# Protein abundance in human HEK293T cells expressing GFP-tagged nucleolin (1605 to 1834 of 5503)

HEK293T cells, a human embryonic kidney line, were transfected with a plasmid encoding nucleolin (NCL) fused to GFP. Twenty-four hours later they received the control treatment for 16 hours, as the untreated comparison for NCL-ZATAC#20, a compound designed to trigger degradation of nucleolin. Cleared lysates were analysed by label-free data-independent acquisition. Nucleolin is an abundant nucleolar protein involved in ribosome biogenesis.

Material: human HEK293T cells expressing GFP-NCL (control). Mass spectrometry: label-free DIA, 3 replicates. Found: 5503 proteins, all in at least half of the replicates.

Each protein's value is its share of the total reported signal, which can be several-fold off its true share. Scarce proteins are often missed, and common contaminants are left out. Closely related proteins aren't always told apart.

| gene | description | share (ppm) |
| --- | --- | --- |
| HADH | Hydroxyacyl-coenzyme A dehydrogenase, mitochondrial | 99 |
| DDX50 | ATP-dependent RNA helicase DDX50 | 99 |
| SAMD1 | Sterile alpha motif domain-containing protein 1 | 99 |
| SLC7A5 | Large neutral amino acids transporter small subunit 1 | 99 |
| EIF1AD | Probable RNA-binding protein EIF1AD | 99 |
| GPX4 | Phospholipid hydroperoxide glutathione peroxidase GPX4 | 99 |
| NENF | Neudesin | 99 |
| GAA | Lysosomal alpha-glucosidase | 99 |
| CUL1 | Cullin-1 | 99 |
| LANCL1 | Glutathione S-transferase LANCL1 | 99 |
| TUBB3 | Tubulin beta-3 chain | 99 |
| INTS7 | Integrator complex subunit 7 | 99 |
| NDUFA13 | NADH dehydrogenase [ubiquinone] 1 alpha subcomplex subunit 13 | 98 |
| LCMT2 | tRNA wybutosine-synthesizing protein 4 | 98 |
| PICALM | Phosphatidylinositol-binding clathrin assembly protein | 98 |
| SF3B4 | Splicing factor 3B subunit 4 | 98 |
| TBC1D15 | TBC1 domain family member 15 | 98 |
| PCBD1 | Pterin-4-alpha-carbinolamine dehydratase | 98 |
| SH3GLB1 | Endophilin-B1 | 98 |
| HIBADH | 3-hydroxyisobutyrate dehydrogenase, mitochondrial | 98 |
| PRCP | Lysosomal Pro-X carboxypeptidase | 98 |
| TXNRD1 | Thioredoxin reductase 1, cytoplasmic | 98 |
| BRIX1 | Ribosome biogenesis protein BRX1 homolog | 98 |
| PAK2 | Serine/threonine-protein kinase PAK 2 | 98 |
| LIMA1 | LIM domain and actin-binding protein 1 | 98 |
| SPDL1 | Protein Spindly | 98 |
| MON2 | Protein MON2 homolog | 98 |
| ACAA2 | 3-ketoacyl-CoA thiolase, mitochondrial | 98 |
| CAST | Calpastatin | 97 |
| CDV3 | Protein CDV3 homolog | 97 |
| KPNA4 | Importin subunit alpha-3 | 97 |
| CTH | Cystathionine gamma-lyase | 97 |
| SEPTIN2 | Septin-2 | 97 |
| ATP5PB | ATP synthase peripheral stalk subunit b, mitochondrial | 97 |
| PRPF3 | U4/U6 small nuclear ribonucleoprotein Prp3 | 97 |
| LCLAT1 | Lysocardiolipin acyltransferase 1 | 97 |
| RRP1 | Ribosomal RNA processing protein 1 homolog A | 97 |
| GGH | Gamma-glutamyl hydrolase | 97 |
| NADK2 | NAD kinase 2, mitochondrial | 97 |
| ZC3H18 | Zinc finger CCCH domain-containing protein 18 | 97 |
| EMC3 | ER membrane protein complex subunit 3 | 97 |
| ATP2B1 | Plasma membrane calcium-transporting ATPase 1 | 97 |
| SLC2A1 | Solute carrier family 2, facilitated glucose transporter member 1 | 97 |
| EIF2B1 | Translation initiation factor eIF2B subunit alpha | 97 |
| UTP20 | Small subunit processome component 20 homolog | 97 |
| ALCAM | CD166 antigen | 96 |
| HDHD5 | Haloacid dehalogenase-like hydrolase domain-containing 5 | 96 |
| MGST1 | Microsomal glutathione S-transferase 1 | 96 |
| HDDC3 | Guanosine-3',5'-bis(diphosphate) 3'-pyrophosphohydrolase MESH1 | 96 |
| TFAM | Transcription factor A, mitochondrial | 96 |
| WDR5 | WD repeat-containing protein 5 | 95 |
| RSRC2 | Arginine/serine-rich coiled-coil protein 2 | 95 |
| RPL23A | Large ribosomal subunit protein uL23 | 95 |
| EBNA1BP2 | Probable rRNA-processing protein EBP2 | 95 |
| GTF3C4 | General transcription factor 3C polypeptide 4 | 95 |
| TRAPPC4 | Trafficking protein particle complex subunit 4 | 95 |
| WDR4 | tRNA (guanine-N(7)-)-methyltransferase non-catalytic subunit WDR4 | 95 |
| DHRS4 | Dehydrogenase/reductase SDR family member 4 | 95 |
| ARF1 | ADP-ribosylation factor 1 | 95 |
| MRPL4 | Large ribosomal subunit protein uL4m | 95 |
| MRPS23 | Small ribosomal subunit protein mS23 | 95 |
| GNA13 | Guanine nucleotide-binding protein subunit alpha-13 | 95 |
| FAH | Fumarylacetoacetase | 95 |
| GRB2 | Growth factor receptor-bound protein 2 | 95 |
| TUBB8B | Tubulin beta 8B | 95 |
| SMS | Spermine synthase | 94 |
| CUL2 | Cullin-2 | 94 |
| ADD1 | Alpha-adducin | 94 |
| NSA2 | Ribosome biogenesis protein NSA2 homolog | 94 |
| NXF1 | Nuclear RNA export factor 1 | 94 |
| ARHGEF1 | Rho guanine nucleotide exchange factor 1 | 94 |
| KPNA1 | Importin subunit alpha-5 | 94 |
| HDDC2 | 5'-deoxynucleotidase HDDC2 | 94 |
| POLRMT | DNA-directed RNA polymerase, mitochondrial | 94 |
| SEC23B | Protein transport protein Sec23B | 94 |
| CUL3 | Cullin-3 | 94 |
| DHX8 | ATP-dependent RNA helicase DHX8 | 94 |
| OXCT1 | Succinyl-CoA:3-ketoacid coenzyme A transferase 1, mitochondrial | 94 |
| NAE1 | NEDD8-activating enzyme E1 regulatory subunit | 94 |
| TAOK1 | Serine/threonine-protein kinase TAO1 | 94 |
| GET4 | Golgi to ER traffic protein 4 homolog | 94 |
| RNF138 | E3 ubiquitin-protein ligase RNF138 | 93 |
| IWS1 | Protein IWS1 homolog | 93 |
| ZMPSTE24 | CAAX prenyl protease 1 homolog | 93 |
| POFUT1 | GDP-fucose protein O-fucosyltransferase 1 | 93 |
| YRDC | Threonylcarbamoyl-AMP synthase | 93 |
| PAFAH1B1 | Platelet-activating factor acetylhydrolase IB subunit beta | 93 |
| MRPL10 | Large ribosomal subunit protein uL10m | 93 |
| MAD2L1 | Mitotic spindle assembly checkpoint protein MAD2A | 93 |
| DIABLO | Diablo IAP-binding mitochondrial protein | 93 |
| CREBBP | CREB-binding protein | 93 |
| GNL2 | Nucleolar GTP-binding protein 2 | 93 |
| ARFGAP2 | ADP-ribosylation factor GTPase-activating protein 2 | 93 |
| SGTA | Small glutamine-rich tetratricopeptide repeat-containing protein alpha | 93 |
| PCYOX1 | Prenylcysteine oxidase 1 | 93 |
| LETM1 | Mitochondrial proton/calcium exchanger protein | 93 |
| WDR6 | tRNA (34-2'-O)-methyltransferase regulator WDR6 | 92 |
| DDX54 | ATP-dependent RNA helicase DDX54 | 92 |
| TXNDC5 | Thioredoxin domain-containing protein 5 | 92 |
| ZFR | Zinc finger RNA-binding protein | 92 |
| ITGB1 | Integrin beta-1 | 92 |
| GRPEL2 | GrpE protein homolog 2, mitochondrial | 92 |
| F11R | Junctional adhesion molecule A | 92 |
| PFKL | ATP-dependent 6-phosphofructokinase, liver type | 92 |
| WDR18 | WD repeat-containing protein 18 | 92 |
| NUSAP1 | Nucleolar and spindle-associated protein 1 | 92 |
| NLN | Neurolysin, mitochondrial | 92 |
| SEC23IP | SEC23-interacting protein | 92 |
| BOD1 | Biorientation of chromosomes in cell division protein 1 | 92 |
| WASHC3 | WASH complex subunit 3 | 92 |
| MOB1A | MOB kinase activator 1A | 91 |
| FAM120A | Constitutive coactivator of PPAR-gamma-like protein 1 | 91 |
| CTNNB1 | Catenin beta-1 | 91 |
| RRBP1 | Ribosome-binding protein 1 | 91 |
| OSBPL6 | Oxysterol-binding protein-related protein 6 | 91 |
| BOD1L1 | Biorientation of chromosomes in cell division protein 1-like 1 | 91 |
| YARS2 | Tyrosine--tRNA ligase, mitochondrial | 91 |
| PUS1 | Pseudouridylate synthase 1 homolog | 91 |
| PHF6 | PHD finger protein 6 | 91 |
| HSBP1 | Heat shock factor-binding protein 1 | 90 |
| CNN2 | Calponin-2 | 90 |
| LMNA | Prelamin-A/C | 90 |
| PTPN11 | Tyrosine-protein phosphatase non-receptor type 11 | 90 |
| PDXP | Chronophin | 90 |
| AKAP12 | A-kinase anchor protein 12 | 90 |
| CAPNS1 | Calpain small subunit 1 | 90 |
| GFPT1 | Glutamine--fructose-6-phosphate aminotransferase [isomerizing] 1 | 90 |
| RSU1 | Ras suppressor protein 1 | 90 |
| SPART | Spartin | 90 |
| MRPL17 | Large ribosomal subunit protein bL17m | 90 |
| MRPL37 | Large ribosomal subunit protein mL37 | 90 |
| ATP5PF | ATP synthase peripheral stalk subunit F6, mitochondrial | 90 |
| RCN2 | Reticulocalbin-2 | 89 |
| SRP54 | Signal recognition particle subunit SRP54 | 89 |
| ATL2 | Atlastin-2 | 89 |
| TMEM38B | Trimeric intracellular cation channel type B | 89 |
| SNX9 | Sorting nexin-9 | 89 |
| POLR2H | DNA-directed RNA polymerases I, II, and III subunit RPABC3 | 89 |
| AKAP1 | A-kinase anchor protein 1, mitochondrial | 89 |
| LSG1 | Large subunit GTPase 1 homolog | 89 |
| RPF2 | Ribosome production factor 2 homolog | 89 |
| ABHD10 | Palmitoyl-protein thioesterase ABHD10, mitochondrial | 89 |
| CSNK1A1 | Casein kinase I isoform alpha | 89 |
| SERPINB7 | Serpin B7 | 89 |
| SLC12A2 | Solute carrier family 12 member 2 | 89 |
| KNTC1 | Kinetochore-associated protein 1 | 89 |
| TNIK | TRAF2 and NCK-interacting protein kinase | 89 |
| MRPS22 | Small ribosomal subunit protein mS22 | 89 |
| FKBP1A | Peptidyl-prolyl cis-trans isomerase FKBP1A | 89 |
| UGGT1 | UDP-glucose:glycoprotein glucosyltransferase 1 | 88 |
| NAPG | Gamma-soluble NSF attachment protein | 88 |
| ACSL4 | Long-chain-fatty-acid--CoA ligase 4 | 88 |
| AMPD2 | AMP deaminase 2 | 88 |
| ACO1 | Cytoplasmic aconitate hydratase | 88 |
| EIF2A | Eukaryotic translation initiation factor 2A | 88 |
| IDH3G | Isocitrate dehydrogenase [NAD] subunit gamma, mitochondrial | 88 |
| STT3B | Dolichyl-diphosphooligosaccharide--protein glycosyltransferase subunit STT3B | 88 |
| GATAD2A | Transcriptional repressor p66-alpha | 88 |
| UBFD1 | Ubiquitin domain-containing protein UBFD1 | 88 |
| VMA21 | Vacuolar ATPase assembly integral membrane protein VMA21 | 88 |
| COPG2 | Coatomer subunit gamma-2 | 88 |
| TUBB2B | Tubulin beta-2B chain | 88 |
| PGM3 | Phosphoacetylglucosamine mutase | 88 |
| ERCC6L | DNA excision repair protein ERCC-6-like | 88 |
| PDXDC1 | Pyridoxal-dependent decarboxylase domain-containing protein 1 | 88 |
| ABHD14B | Putative protein-lysine deacylase ABHD14B | 88 |
| CRNKL1 | Crooked neck-like protein 1 | 88 |
| MYADM | Myeloid-associated differentiation marker | 88 |
| NAA25 | N-alpha-acetyltransferase 25, NatB auxiliary subunit | 88 |
| POLR2E | DNA-directed RNA polymerases I, II, and III subunit RPABC1 | 88 |
| QRICH1 | Transcriptional regulator QRICH1 | 88 |
| SCAF1 | Splicing factor, arginine/serine-rich 19 | 88 |
| DDX56 | Probable ATP-dependent RNA helicase DDX56 | 87 |
| UBE2I | SUMO-conjugating enzyme UBC9 | 87 |
| CLPP | ATP-dependent Clp protease proteolytic subunit, mitochondrial | 87 |
| LACTB2 | Endoribonuclease LACTB2 | 87 |
| SNX5 | Sorting nexin-5 | 87 |
| TMED5 | Transmembrane emp24 domain-containing protein 5 | 87 |
| KLC2 | Kinesin light chain 2 | 87 |
| POLR2C | DNA-directed RNA polymerase II subunit RPB3 | 87 |
| MTOR | Serine/threonine-protein kinase mTOR | 87 |
| LPCAT1 | Lysophosphatidylcholine acyltransferase 1 | 87 |
| TFIP11 | Tuftelin-interacting protein 11 | 87 |
| SEC61A1 | Protein transport protein Sec61 subunit alpha isoform 1 | 87 |
| MLEC | Malectin | 87 |
| DNTTIP2 | Deoxynucleotidyltransferase terminal-interacting protein 2 | 87 |
| DHX38 | Pre-mRNA-splicing factor ATP-dependent RNA helicase PRP16 | 87 |
| CDC42BPB | Serine/threonine-protein kinase MRCK beta | 86 |
| PAPOLA | Poly(A) polymerase alpha | 86 |
| DDI2 | Protein DDI1 homolog 2 | 86 |
| MT-ND1 | NADH-ubiquinone oxidoreductase chain 1 | 86 |
| ADD2 | Beta-adducin | 86 |
| PAXX | Protein PAXX | 86 |
| CEP43 | Centrosomal protein 43 | 86 |
| MTA1 | Metastasis-associated protein MTA1 | 86 |
| THUMPD3 | tRNA (guanine(6)-N(2))-methyltransferase THUMP3 | 86 |
| IGF2BP2 | Insulin-like growth factor 2 mRNA-binding protein 2 | 86 |
| COX5B | Cytochrome c oxidase subunit 5B, mitochondrial | 86 |
| HNRNPLL | Heterogeneous nuclear ribonucleoprotein L-like | 86 |
| WDR12 | Ribosome biogenesis protein WDR12 | 86 |
| ELOVL5 | Very long chain fatty acid elongase 5 | 85 |
| RCL1 | RNA 3'-terminal phosphate cyclase-like protein | 85 |
| C17orf75 | Protein Njmu-R1 | 85 |
| TACC3 | Transforming acidic coiled-coil-containing protein 3 | 85 |
| M6PR | Cation-dependent mannose-6-phosphate receptor | 85 |
| CPSF2 | Cleavage and polyadenylation specificity factor subunit 2 | 85 |
| CDK11B/CDK11A | Cyclin-dependent kinase 11B | 85 |
| C8orf33 | UPF0488 protein C8orf33 | 85 |
| TMED4 | Transmembrane emp24 domain-containing protein 4 | 85 |
| OGDH | 2-oxoglutarate dehydrogenase complex component E1 | 85 |
| CNOT3 | CCR4-NOT transcription complex subunit 3 | 85 |
| ANKZF1 | tRNA endonuclease ANKZF1 | 85 |
| SELENBP1 | Methanethiol oxidase | 85 |
| EHD4 | EH domain-containing protein 4 | 85 |
| LAMTOR5 | Ragulator complex protein LAMTOR5 | 85 |
| LRBA | Lipopolysaccharide-responsive and beige-like anchor protein | 84 |
| PRKACA | cAMP-dependent protein kinase catalytic subunit alpha | 84 |
| EIF2D | Eukaryotic translation initiation factor 2D | 84 |
| RPP40 | Ribonuclease P protein subunit p40 | 84 |
| SRPRA | Signal recognition particle receptor subunit alpha | 84 |
| ARPC1A | Actin-related protein 2/3 complex subunit 1A | 84 |
| NXN | Nucleoredoxin | 84 |
| GEMIN7 | Gem-associated protein 7 | 84 |
| QDPR | Dihydropteridine reductase | 84 |
| AHCYL1 | S-adenosylhomocysteine hydrolase-like protein 1 | 84 |
| EPS15 | Epidermal growth factor receptor substrate 15 | 84 |
| BCLAF1 | Bcl-2-associated transcription factor 1 | 84 |
| CTBP2 | C-terminal-binding protein 2 | 84 |
| HSPA13 | Heat shock 70 kDa protein 13 | 84 |
| GRSF1 | G-rich sequence factor 1 | 83 |